**Proteins in the mitotic lysate pellet of mouse E14Tg2a embryonic stem cells (rows 1–271 of 4881)**

Mouse E14Tg2a embryonic stem cells were collected in metaphase by mitotic shake-off, swollen in a hypotonic buffer and lysed in a polyamine-containing detergent buffer that keeps chromosomes intact. The pelleted lysate, taken before any chromosome sorting, was digested and analysed by label-free mass spectrometry. It serves as the unpurified reference for a chromosome-sorted preparation from the same cells.

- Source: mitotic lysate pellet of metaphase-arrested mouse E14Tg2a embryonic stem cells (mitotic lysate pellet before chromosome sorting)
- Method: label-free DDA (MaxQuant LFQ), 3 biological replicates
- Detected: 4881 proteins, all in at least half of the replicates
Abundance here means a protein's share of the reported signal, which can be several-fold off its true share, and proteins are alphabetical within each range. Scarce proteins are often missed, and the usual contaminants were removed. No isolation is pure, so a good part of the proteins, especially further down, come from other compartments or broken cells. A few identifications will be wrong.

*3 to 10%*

| gene | protein name | annotated in |
| --- | --- | --- |
| Actg1 | Actin, cytoplasmic 2 | cytoplasm and cytoskeleton |
| Myh9 | Myosin-9 | cytoplasm and cytoskeleton |

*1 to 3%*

| gene name | protein | annotated in |
| --- | --- | --- |
| Cse1l | Exportin-2 | cytoplasm and nucleus |
| H2ax | Histone H2AX | nucleus and chromosome |
| H2bc4/H2bc9/H2bc18/… | Histone H2B type 1-C/E/G | nucleus and chromosome |
| H4c1 | Histone H4 | nucleus and chromosome |
| Hsp90ab1 | Heat shock protein HSP 90-beta | cytoplasm and melanosome |
| Hspa8 | Heat shock cognate 71 kDa protein | cytoplasm and melanosome |
| Myo9b | Unconventional myosin-IXb | cytoplasm and cell cortex |
| Ncl | Nucleolin | nucleus and nucleolus |
| Top2a | DNA topoisomerase 2-alpha | cytoplasm and nucleus |
| Tubb4b/Tubb4a | Tubulin beta-4B chain | cytoplasm and cytoskeleton |

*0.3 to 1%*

| symbol | description | annotated in |
| --- | --- | --- |
| Actn4 | Alpha-actinin-4 | nucleus and cytoplasm |
| Cltc | Clathrin heavy chain 1 | cytoplasmic vesicle membrane and membrane |
| Ddx5 | Probable ATP-dependent RNA helicase DDX5 | nucleus and nucleolus |
| Eef1a1 | Elongation factor 1-alpha 1 | cytoplasm and nucleus |
| Eef2 | Elongation factor 2 | cytoplasm and nucleus |
| Eno1 | Alpha-enolase | cytoplasm and cell membrane |
| Gapdh | Glyceraldehyde-3-phosphate dehydrogenase | cytoplasm and cytosol |
| H3c2 | Histone H3.2 | nucleus and chromosome |
| Hnrnpu | Heterogeneous nuclear ribonucleoprotein U | nucleus and chromosome |
| Hsp90aa1 | Heat shock protein HSP 90-alpha | nucleus and cytoplasm |
| Hspd1 | 60 kDa heat shock protein, mitochondrial | mitochondrion |
| Igf2bp1 | Insulin-like growth factor 2 mRNA-binding protein 1 | nucleus and cytoplasm |
| L1td1 | LINE-1 type transposase domain-containing protein 1 |  |
| Mybbp1a | Myb-binding protein 1A | nucleus and nucleolus |
| Myh10 | Myosin-10 | cell projection and lamellipodium |
| Myl6 | Myosin light polypeptide 6 |  |
| Npm1 | Nucleophosmin | nucleus and nucleolus |
| Pabpc1 | Polyadenylate-binding protein 1 | cytoplasm and stress granule |
| Pkm | Pyruvate kinase PKM | cytoplasm and nucleus |
| Plec | Plectin | cytoplasm and cytoskeleton |
| Ppia | Peptidyl-prolyl cis-trans isomerase A | cytoplasm and secreted |
| Rpl12 | Large ribosomal subunit protein uL11 | cytoplasm |
| Rpl17 | Large ribosomal subunit protein uL22 | cytoplasm |
| Rpl4 | Large ribosomal subunit protein uL4 | cytoplasm |
| Rpl6 | Large ribosomal subunit protein eL6 | cytoplasm and cytosol |
| Rpl7 | Large ribosomal subunit protein uL30 | cytoplasm |
| Rplp2 | Large ribosomal subunit protein P2 |  |
| Rps19 | Small ribosomal subunit protein eS19 | cytoplasm and nucleus |
| Rps2 | Small ribosomal subunit protein uS5 | cytoplasm and nucleus |
| Rps3a | Small ribosomal subunit protein eS1 | cytoplasm and nucleus |
| Rps4x | Small ribosomal subunit protein eS4 | cytoplasm and nucleus |
| Ssrp1 | FACT complex subunit SSRP1 | nucleus and chromosome |
| Supt16h | FACT complex subunit SPT16 | nucleus and chromosome |
| Tuba1b | Tubulin alpha-1B chain | cytoplasm and cytoskeleton |
| Tubb5 | Tubulin beta-5 chain | cytoplasm and cytoskeleton |
| Vim | Vimentin | cytoplasm and cytoskeleton |

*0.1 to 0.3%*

| symbol | description | annotated in |
| --- | --- | --- |
| Acta1/Actc1 | Actin, alpha skeletal muscle | cytoplasm and cytoskeleton |
| Aldoa | Fructose-bisphosphate aldolase A | cytoplasm and myofibril |
| Atp5f1a | ATP synthase F(1) complex subunit alpha, mitochondrial | mitochondrion and cell membrane |
| Atp5f1b | ATP synthase F(1) complex catalytic subunit beta, mitochondrial | mitochondrion |
| Banf1 | Barrier-to-autointegration factor | nucleus and chromosome |
| Calm3/Calm2/Calm1 | Calmodulin-3 | cytoplasm and cytoskeleton |
| Calr | Calreticulin | endoplasmic reticulum and cytoplasm |
| Caprin1 | Caprin-1 | cytoplasm and cytoplasmic ribonucleoprotein granule |
| Cct2 | T-complex protein 1 subunit beta | cytoplasm |
| Cct3 | T-complex protein 1 subunit gamma | cytoplasm |
| Cct5 | T-complex protein 1 subunit epsilon | cytoplasm and cytoskeleton |
| Cct6a | T-complex protein 1 subunit zeta | cytoplasm |
| Cct8 | T-complex protein 1 subunit theta | cytoplasm and cytoskeleton |
| Cfl1 | Cofilin-1 | nucleus and cytoplasm |
| Chd2 | Chromodomain-helicase-DNA-binding protein 2 | nucleus |
| Chd4 | Chromodomain-helicase-DNA-binding protein 4 | nucleus and cytoplasm |
| Coro1c | Coronin-1C | cell membrane and cell projection |
| Ctnna1 | Catenin alpha-1 | cytoplasm and cytoskeleton |
| Ctnnb1 | Catenin beta-1 | cytoplasm and nucleus |
| Ddx21 | Nucleolar RNA helicase 2 | nucleus and nucleolus |
| Ddx3x/D1Pas1 | ATP-dependent RNA helicase DDX3X | cell membrane and nucleus |
| Dhx9 | ATP-dependent RNA helicase A | nucleus and nucleoplasm |
| Eef1b | Elongation factor 1-beta |  |
| Eef1d | Elongation factor 1-delta | nucleus |
| Eef1g | Elongation factor 1-gamma |  |
| Eif4a1 | Eukaryotic initiation factor 4A-I | cytoplasm and perinuclear region |
| Eif5a | Eukaryotic translation initiation factor 5A-1 | cytoplasm and nucleus |
| Eras | GTPase ERas | cell membrane |
| Flna | Filamin-A | cytoplasm and cell cortex |
| Flnb | Filamin-B | cytoplasm and cell cortex |
| G3bp2 | Ras GTPase-activating protein-binding protein 2 | cytoplasm and stress granule |
| H1-2 | Histone H1.2 | nucleus and chromosome |
| H2az2/H2az1 | Histone H2A.V | nucleus and chromosome |
| Hmgb2 | High mobility group protein B2 | nucleus and chromosome |
| Hnrnpa1 | Heterogeneous nuclear ribonucleoprotein A1 | nucleus and cytoplasm |
| Hnrnpa2b1 | Heterogeneous nuclear ribonucleoproteins A2/B1 | nucleus and nucleoplasm |
| Hnrnpa3 | Heterogeneous nuclear ribonucleoprotein A3 | nucleus |
| Hnrnpab | Heterogeneous nuclear ribonucleoprotein A/B | nucleus and cytoplasm |
| Hnrnpc | Heterogeneous nuclear ribonucleoproteins C1/C2 | nucleus |
| Hnrnpd | Heterogeneous nuclear ribonucleoprotein D0 | nucleus and cytoplasm |
| Hnrnpf | Heterogeneous nuclear ribonucleoprotein F | nucleus and nucleoplasm |
| Hnrnpk | Heterogeneous nuclear ribonucleoprotein K | cytoplasm and nucleus |
| Hnrnpl | Heterogeneous nuclear ribonucleoprotein L | nucleus and nucleoplasm |
| Hnrnpm | Heterogeneous nuclear ribonucleoprotein M | nucleus |
| Hsp90b1 | Endoplasmin | endoplasmic reticulum and sarcoplasmic reticulum lumen |
| Hspa4 | Heat shock 70 kDa protein 4 | cytoplasm |
| Hspa5 | Endoplasmic reticulum chaperone BiP | endoplasmic reticulum and melanosome |
| Hspa9 | Stress-70 protein, mitochondrial | mitochondrion and nucleus |
| Hspb1 | Heat shock protein beta-1 | cytoplasm and nucleus |
| Hspe1 | 10 kDa heat shock protein, mitochondrial | mitochondrion |
| Immt | MICOS complex subunit Mic60 | mitochondrion |
| Kpnb1 | Importin subunit beta-1 | cytoplasm and nucleus |
| Krt8 | Keratin, type II cytoskeletal 8 | cytoplasm and nucleus |
| Lamc1 | Laminin subunit gamma-1 | secreted and extracellular space |
| Ldha | L-lactate dehydrogenase A chain | cytoplasm |
| Lima1 | LIM domain and actin-binding protein 1 | cytoplasm and cell junction |
| Lmnb1 | Lamin-B1 | nucleus |
| Matr3 | Matrin-3 | nucleus |
| Mdh2 | Malate dehydrogenase, mitochondrial | mitochondrion |
| Mki67 | Proliferation marker protein Ki-67 | chromosome and nucleus |
| Myl12b | Myosin regulatory light chain 12B |  |
| Myo1c | Unconventional myosin-Ic | cytoplasm and nucleus |
| Nap1l1 | Nucleosome assembly protein 1-like 1 | nucleus and cytoplasm |
| Nasp | Nuclear autoantigenic sperm protein | cytoplasm and nucleus |
| Nme2 | Nucleoside diphosphate kinase B | cytoplasm and cell projection |
| P4hb | Protein disulfide-isomerase | endoplasmic reticulum and melanosome |
| Pcbp1 | Poly(rC)-binding protein 1 | nucleus and cytoplasm |
| Pdia3 | Protein disulfide-isomerase A3 | endoplasmic reticulum and melanosome |
| Pgk1 | Phosphoglycerate kinase 1 | cytoplasm and cytosol |
| Prdx1 | Peroxiredoxin-1 | cytoplasm |
| Rack1 | Small ribosomal subunit protein RACK1 | cell membrane and cytoplasm |
| Ranbp2 | E3 SUMO-protein ligase RanBP2 | nucleus and nuclear pore complex |
| Rbbp4 | Histone-binding protein RBBP4 | nucleus and chromosome |
| Rbmxl1/Rbmx | RNA binding motif protein, X-linked-like-1 | nucleus |
| Rpl10 | Large ribosomal subunit protein uL16 | cytoplasm |
| Rpl10a | Large ribosomal subunit protein uL1 | cytoplasm |
| Rpl13 | Large ribosomal subunit protein eL13 | cytoplasm |
| Rpl14 | Large ribosomal subunit protein eL14 | cytoplasm |
| Rpl15 | Large ribosomal subunit protein eL15 | cytoplasm |
| Rpl18 | Large ribosomal subunit protein eL18 | cytoplasm and cytosol |
| Rpl19 | Large ribosomal subunit protein eL19 | cytoplasm |
| Rpl23 | Large ribosomal subunit protein uL14 | cytoplasm |
| Rpl23a | Large ribosomal subunit protein uL23 | cytoplasm and nucleus |
| Rpl24 | Large ribosomal subunit protein eL24 | cytoplasm |
| Rpl26 | Large ribosomal subunit protein uL24 | cytoplasm |
| Rpl27 | Large ribosomal subunit protein eL27 | cytoplasm and cytosol |
| Rpl27a | Large ribosomal subunit protein uL15 | cytoplasm |
| Rpl3 | Large ribosomal subunit protein uL3 | nucleus and nucleolus |
| Rpl31 | Large ribosomal subunit protein eL31 | cytoplasm |
| Rpl34 | Large ribosomal subunit protein eL34 | cytoplasm and cytosol |
| Rpl5 | Large ribosomal subunit protein uL18 | cytoplasm and nucleus |
| Rpl7a | Large ribosomal subunit protein eL8 | cytoplasm |
| Rpl8 | Large ribosomal subunit protein uL2 | cytoplasm |
| Rplp0 | Large ribosomal subunit protein uL10 | nucleus and cytoplasm |
| Rplp1 | Large ribosomal subunit protein P1 |  |
| Rps10 | Small ribosomal subunit protein eS10 | cytoplasm and nucleus |
| Rps11 | Small ribosomal subunit protein uS17 | cytoplasm and nucleus |
| Rps12 | Small ribosomal subunit protein eS12 | nucleus and nucleolus |
| Rps13 | Small ribosomal subunit protein uS15 | cytoplasm and nucleus |
| Rps14 | Small ribosomal subunit protein uS11 | cytoplasm and nucleus |
| Rps16 | Small ribosomal subunit protein uS9 | cytoplasm and nucleus |
| Rps17 | Small ribosomal subunit protein eS17 | cytoplasm and nucleus |
| Rps18 | Small ribosomal subunit protein uS13 | cytoplasm |
| Rps23 | Small ribosomal subunit protein uS12 | cytoplasm and cytosol |
| Rps25 | Small ribosomal subunit protein eS25 | cytoplasm |
| Rps27l | Small ribosomal subunit protein eS27-like |  |
| Rps28 | Small ribosomal subunit protein eS28 | cytoplasm and cytosol |
| Rps3 | Small ribosomal subunit protein uS3 | cytoplasm and nucleus |
| Rps5 | Small ribosomal subunit protein uS7 | cytoplasm and nucleus |
| Rps6 | Small ribosomal subunit protein eS6 | cytoplasm and nucleus |
| Rps7 | Small ribosomal subunit protein eS7 | cytoplasm and cytoskeleton |
| Rps8 | Small ribosomal subunit protein eS8 | cytoplasm and membrane |
| Rps9 | Small ribosomal subunit protein uS4 | cytoplasm and nucleus |
| Rpsa | Small ribosomal subunit protein uS2 | cell membrane and cytoplasm |
| Rrbp1 | Ribosome-binding protein 1 | endoplasmic reticulum |
| Serbp1 | SERPINE1 mRNA-binding protein 1 | cytoplasm and nucleus |
| Set | Protein SET | cytoplasm and cytosol |
| Slc25a5 | ADP/ATP translocase 2 | mitochondrion and membrane |
| Sod1 | Superoxide dismutase [Cu-Zn] | cytoplasm and nucleus |
| Sptan1 | Spectrin alpha chain, non-erythrocytic 1 | cytoplasm and cytoskeleton |
| Srsf1 | Serine/arginine-rich splicing factor 1 | cytoplasm and nucleus |
| Srsf3 | Serine/arginine-rich splicing factor 3 | nucleus and cytoplasm |
| Srsf6 | Serine/arginine-rich splicing factor 6 | nucleus |
| Stip1 | Stress-induced-phosphoprotein 1 | cytoplasm and nucleus |
| Syncrip | Heterogeneous nuclear ribonucleoprotein Q | nucleus and nucleoplasm |
| Thrap3 | Thyroid hormone receptor-associated protein 3 | nucleus and nucleoplasm |
| Tjp1 | Tight junction protein 1 | cell membrane and cell junction |
| Tjp2 | Tight junction protein 2 | cell junction and adherens junction |
| Tpm1 | Tropomyosin alpha-1 chain | cytoplasm and cytoskeleton |
| Tpt1 | Translationally-controlled tumor protein | cytoplasm |
| Trim28 | Transcription intermediary factor 1-beta | nucleus |
| Ubtf | Nucleolar transcription factor 1 | nucleus and nucleolus |
| Vcp | Transitional endoplasmic reticulum ATPase | cytoplasm and cytosol |
| Vdac1 | Non-selective voltage-gated ion channel VDAC1 | mitochondrion and cell membrane |
| Ybx1 | Y-box-binding protein 1 | cytoplasm and nucleus |
| Ywhae | 14-3-3 protein epsilon | nucleus and cytoplasm |
| Ywhaz | 14-3-3 protein zeta/delta | cytoplasm and melanosome |

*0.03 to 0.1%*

| gene name | name | annotated in |
| --- | --- | --- |
| Aars1 | Alanine--tRNA ligase, cytoplasmic | cytoplasm and nucleus |
| Aco2 | Aconitate hydratase, mitochondrial | mitochondrion |
| Adss2 | Adenylosuccinate synthetase isozyme 2 | cytoplasm and mitochondrion |
| Akap12 | A-kinase anchor protein 12 | cytoplasm and cytoskeleton |
| Alyref | THO complex subunit 4 | nucleus and cytoplasm |
| Atad3a | ATPase family AAA domain-containing protein 3A | mitochondrion |
| Atrx | Transcriptional regulator ATRX | nucleus and chromosome |
| Canx | Calnexin | endoplasmic reticulum and mitochondrion |
| Cct4 | T-complex protein 1 subunit delta | cytoplasm and melanosome |
| Cenpe | Centromere-associated protein E | cytoplasm and cytoskeleton |
| Cnbp | CCHC-type zinc finger nucleic acid binding protein | nucleus and cytoplasm |
| Ctnnd1 | Catenin delta-1 | cell junction and adherens junction |
| Ddx1 | ATP-dependent RNA helicase DDX1 | nucleus and cytoplasm |
| Dync1h1 | Cytoplasmic dynein 1 heavy chain 1 | cytoplasm and cytoskeleton |
| Erh | Enhancer of rudimentary homolog | nucleus |
| Fasn | Fatty acid synthase | cytoplasm and melanosome |
| Fxr1 | RNA-binding protein FXR1 | cytoplasm and cytoplasmic ribonucleoprotein granule |
| G3bp1 | Ras GTPase-activating protein-binding protein 1 | cytoplasm and cytosol |
| Gdi2 | Rab GDP dissociation inhibitor beta | cytoplasm and membrane |
| Gnl3 | Guanine nucleotide-binding protein-like 3 | nucleus and nucleolus |
| Hist1h2af/Hist1h2ap/Hist1h2ao/… | Histone H2A type 1-F | nucleus and chromosome |
| Hspg2 | Basement membrane-specific heparan sulfate proteoglycan core protein | secreted and extracellular space |
| Ipo5 | Importin-5 | cytoplasm and nucleus |
| Kif23 | Kinesin-like protein KIF23 | nucleus and cytoplasm |
| Kpna2 | Importin subunit alpha-1 | cytoplasm and nucleus |
| Krt18 | Keratin, type I cytoskeletal 18 | nucleus and cytoplasm |
| Lama1 | Laminin subunit alpha-1 | secreted and extracellular space |
| Lamb1 | Laminin subunit beta-1 | secreted and extracellular space |
| Lrrc59 | Leucine-rich repeat-containing protein 59 | microsome membrane and endoplasmic reticulum |
| Macroh2a1 | Core histone macro-H2A.1 | nucleus and chromosome |
| Mcm3 | DNA replication licensing factor MCM3 | nucleus and chromosome |
| Msh6 | DNA mismatch repair protein Msh6 | nucleus and chromosome |
| Mthfd1 | C-1-tetrahydrofolate synthase, cytoplasmic | cytoplasm |
| Myo1b | Unconventional myosin-Ib |  |
| Nop56 | Nucleolar protein 56 | nucleus and nucleolus |
| Nop58 | Nucleolar protein 58 | nucleus and nucleolus |
| Nsun2 | RNA cytosine C(5)-methyltransferase NSUN2 | nucleus and nucleolus |
| Numa1 | Nuclear mitotic apparatus protein 1 | nucleus and nucleoplasm |
| P4ha1 | Prolyl 4-hydroxylase subunit alpha-1 | endoplasmic reticulum |
| Pa2g4 | Proliferation-associated protein 2G4 | cytoplasm and nucleus |
| Parp1 | Poly [ADP-ribose] polymerase 1 | chromosome and nucleus |
| Pcm1 | Pericentriolar material 1 protein | cytoplasm and cytoskeleton |
| Pcna | Proliferating cell nuclear antigen | nucleus |
| Pcnt | Pericentrin | cytoplasm and cytoskeleton |
| Pfn1 | Profilin-1 | cytoplasm and cytoskeleton |
| Pgam1 | Phosphoglycerate mutase 1 |  |
| Ppid | Peptidyl-prolyl cis-trans isomerase D | cytoplasm and nucleus |
| Prpf8 | Pre-mRNA-processing-splicing factor 8 | nucleus |
| Ptbp1 | Polypyrimidine tract-binding protein 1 | nucleus |
| Ptma | Prothymosin alpha | nucleus |
| Ran | GTP-binding nuclear protein Ran | nucleus and cytoplasm |
| Rpl11 | Large ribosomal subunit protein uL5 | nucleus and nucleolus |
| Rpl13a | Large ribosomal subunit protein uL13 | cytoplasm |
| Rpl18a | Large ribosomal subunit protein eL20 | cytoplasm |
| Rpl21 | Large ribosomal subunit protein eL21 | cytoplasm and cytosol |
| Rpl28 | Large ribosomal subunit protein eL28 | cytoplasm |
| Rpl29 | Large ribosomal subunit protein eL29 | cytoplasm |
| Rpl9 | Large ribosomal subunit protein uL6 | cytoplasm |
| Rps15 | Small ribosomal subunit protein uS19 | cytoplasm |
| Rps20 | Small ribosomal subunit protein uS10 | cytoplasm |
| Rps26 | Small ribosomal subunit protein eS26 | cytoplasm and cytosol |
| Rps27a/Uba52/Ubb/… | Ubiquitin-ribosomal protein eS31 fusion protein | cytoplasm and nucleus |
| Rsl1d1 | Ribosomal L1 domain-containing protein 1 | nucleus and nucleolus |
| Ruvbl1 | RuvB-like 1 | nucleus and nucleoplasm |
| Sall4 | Sal-like protein 4 | cytoplasm and nucleus |
| Serpinh1 | Serpin H1 | endoplasmic reticulum |
| Sfn | 14-3-3 protein sigma | cytoplasm and nucleus |
| Slc25a4 | ADP/ATP translocase 1 | mitochondrion and membrane |
| Smarca5 | SWI/SNF-related matrix-associated actin-dependent regulator of chromatin subfamily A member 5 | nucleus and chromosome |
| Smc2 | Structural maintenance of chromosomes protein 2 | nucleus and cytoplasm |
| Snrnp200 | U5 small nuclear ribonucleoprotein 200 kDa helicase | nucleus |
| Sptbn1 | Spectrin beta chain, non-erythrocytic 1 | cytoplasm and cytoskeleton |
| Srrm2 | Serine/arginine repetitive matrix protein 2 | nucleus |
| Srsf5 | Serine/arginine-rich splicing factor 5 | nucleus |
| Srsf7 | Serine/arginine-rich splicing factor 7 | nucleus and cytoplasm |
| Ssb | Lupus La protein homolog | nucleus |
| Tcp1 | T-complex protein 1 subunit alpha | cytoplasm and cytosol |
| Tdh | L-threonine 3-dehydrogenase, mitochondrial | mitochondrion |
| Tkt | Transketolase |  |
| Tpi1 | Triosephosphate isomerase | cytoplasm |
| Tpm3 | Tropomyosin alpha-3 chain | cytoplasm and cytoskeleton |
| Tufm | Elongation factor Tu, mitochondrial | mitochondrion |
| U2af2 | Splicing factor U2AF 65 kDa subunit | nucleus |
| Uba1 | Ubiquitin-like modifier-activating enzyme 1 | cytoplasm and mitochondrion |
| Upf1 | Regulator of nonsense transcripts 1 | cytoplasm and p-body |
| Ywhaq | 14-3-3 protein theta | cytoplasm |

The top of the list is typical of a whole proliferating cell: cytoskeletal actin, non-muscle myosins and tubulins sit beside core histones, ribosomal proteins, chaperones and glycolytic enzymes. The ESC-expressed RNA-binding proteins L1td1 and Igf2bp1 also rank highly. Because this is a centrifuged lysate pellet rather than a complete cell extract, soluble cytoplasmic proteins may be under-represented.